Title: Bos taurus ATP-dependent RNA helicase DDX1 (DDX1) [Q0IIK5]

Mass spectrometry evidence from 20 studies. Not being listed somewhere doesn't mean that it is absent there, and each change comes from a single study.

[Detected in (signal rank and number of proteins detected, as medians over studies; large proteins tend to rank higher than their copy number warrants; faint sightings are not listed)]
* MDBK cells | #170 of 3100 (1 study)
* MDBK cells (Bos taurus with Caprine alphaherpesvirus 1) | #180 of 3100 (1 study)
* arcuate nucleus | #250 of 4300 (1 study)
* rumen epithelium | #220 of 3000 (1 study)
* anterior pituitary | #270 of 3800 (1 study)
* granulosa cells | #400 of 4100 (1 study)
* kidney | #620 of 5200 (1 study)
* testis | #610 of 4400 (1 study)
* myoblasts | #670 of 4800 (1 study)
* corpus luteum | #480 of 1700 (1 study)
* blastocyst | #560 of 2200 (2 studies, 540 to 580)
* embryo | #570 of 1700 (1 study)
* 4-6 cell embryo | #550 of 1600 (1 study)
* 8-12 cell embryo | #560 of 1600 (1 study)
* submandibular gland | #840 of 3100 (1 study)
* endometrial epithelial cells | #640 of 1700 (1 study)
* skeletal muscle | #480 of 940 (1 study)
* cumulus cells | #730 of 2100 (1 study)
* cerebral cortex | #820 of 1200 (1 study)

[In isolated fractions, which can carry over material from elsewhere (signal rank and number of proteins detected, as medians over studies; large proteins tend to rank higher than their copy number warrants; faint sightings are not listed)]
* lens cortex, insoluble fraction | #190 of 1200 (1 study)
* uterine fluid, extracellular vesicles | #190 of 1200 (1 study)
* endometrium, decellularized extracellular matrix | #280 of 1900 (1 study)
* oviduct, decellularized extracellular matrix | #330 of 2500 (1 study)
* ovarian medulla, decellularized extracellular matrix | #340 of 2200 (1 study)
* ovarian cortex, decellularized extracellular matrix | #330 of 1900 (1 study)

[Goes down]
* corpus luteum of German Fleckvieh dairy cows; estrous cycle day 8-12 vs day 5-7: 1.5× (n=8)

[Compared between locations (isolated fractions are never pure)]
* insoluble fraction of lens cortex fiber cells from bovine lenses; outer cortex region 2 vs inner cortex: 1.5× higher (n=4)